Title: Binding of HEK293T extract proteins to ubiquitin acetylated at lysine 29 versus unmodified ubiquitin

Ubiquitin with a single acetyllysine at position 29 was made in E. coli by genetic code expansion. It was immobilized through a Strep-II tag and incubated with human HEK293T whole-cell extract, and the captured proteins were compared with those bound by unmodified ubiquitin. Acetylation at lysine 29 has not been clearly detected in cells, unlike the other six lysines.

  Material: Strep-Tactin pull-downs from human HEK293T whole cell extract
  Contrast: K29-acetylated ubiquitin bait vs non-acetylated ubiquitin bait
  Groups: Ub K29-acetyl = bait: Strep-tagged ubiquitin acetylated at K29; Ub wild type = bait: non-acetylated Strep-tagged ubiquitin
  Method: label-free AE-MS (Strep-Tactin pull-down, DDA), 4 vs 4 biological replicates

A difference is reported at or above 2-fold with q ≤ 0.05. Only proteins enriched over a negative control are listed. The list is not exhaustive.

Of 1275 proteins compared, 3 were higher and none lower in “Ub K29-acetyl” than in “Ub wild type”.

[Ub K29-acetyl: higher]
gene	accession	protein	factor	replicates_agreeing
OTUB1	Q96FW1	Ubiquitin thioesterase OTUB1	6×	4/4
UBE2E1	P51965	Ubiquitin-conjugating enzyme E2 E1	4.9×	4/4
UBA1	P22314	Ubiquitin-like modifier-activating enzyme 1	2.4×	4/4

Three proteins passed the threshold, and all three are captured more strongly by the acetylated bait: the K48-chain-specific deubiquitinase OTUB1, the E2 enzyme UBE2E1, and the ubiquitin-activating enzyme UBA1.